## PP_4881 – Iron ABC transporter, periplasmic iron-binding protein, putative in Pseudomonas putida

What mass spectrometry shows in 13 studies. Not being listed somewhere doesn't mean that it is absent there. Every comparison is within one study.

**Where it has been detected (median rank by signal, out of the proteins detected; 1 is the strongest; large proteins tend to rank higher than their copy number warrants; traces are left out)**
cultured cells  #690 of 2000 (13 studies, middle half 480 to 770)

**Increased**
gacA deletion vs parent strain [engineered Pseudomonas putida KT2440 strain 2162 cells]: 1.6x (n=4)
evolved strain LSM1 vs parental strain JE3692, both in glucose minimal medium [cells of engineered Pseudomonas putida KT2440 strains]: 2x (n=4)
CRISPRi of PP_0812, PP_0815 vs control strain [Pseudomonas putida KT2440 isoprenol-producing CRISPRi strains]: 1.6x (n=3)
CRISPRi of PP_0812, PP_1769 vs control strain [Pseudomonas putida KT2440 isoprenol-producing CRISPRi strains]: 1.5x (n=3)
CRISPRi of PP_0812, PP_4189 vs control strain [Pseudomonas putida KT2440 isoprenol-producing CRISPRi strains]: 1.6x (n=3)
CRISPRi of PP_0813, PP_0814, PP_1769 vs control strain [Pseudomonas putida KT2440 isoprenol-producing CRISPRi strains]: 2.3x (n=3)
CRISPRi of PP_0813, PP_0814 vs control strain [Pseudomonas putida KT2440 isoprenol-producing CRISPRi strains]: 2.1x (n=3)
CRISPRi PP_0812+PP_0813+PP_1317 vs control strain [Pseudomonas putida KT2440 CRISPRi strains engineered for isoprenol production]: 1.7x (n=3)
acetate vs glucose as sole carbon source [rhamnolipid-producing Pseudomonas putida JAG1 (KT2440 derivative) cells grown in M9 mineral medium]: 1.5x (n=5)

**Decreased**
isoprenol vs no isoprenol [Pseudomonas putida KT2440 strain HGL0640 cultured in M9 glucose medium]: 1.9x (n=3)
acetate vs glucose as carbon source [Pseudomonas putida KT2440 wild-type strain cultures]: 8.5x (n=3)
glucose with acetate vs glucose alone [Pseudomonas putida KT2440 wild-type strain cultures]: 3.4x (n=3)
0.5 uM PQQ vs DMSO, start-phase culture [Pseudomonas putida KT2440 cells]: 1.8x (n=4)
50 uM PQQ vs DMSO, start-phase culture [Pseudomonas putida KT2440 cells]: 2.2x (n=4)
acetate-evolved clone vs parental strain, both grown in 100 mM acetate [genome-reduced Pseudomonas putida KT2440 SEM1.4 cells grown on acetate minimal medium]: 5.3x (n=4)

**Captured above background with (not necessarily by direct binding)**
PQQ2 probe vs native PQQ [Pseudomonas putida KT2440 cells labeled in situ and enriched on streptavidin]: 3.2x (n=4)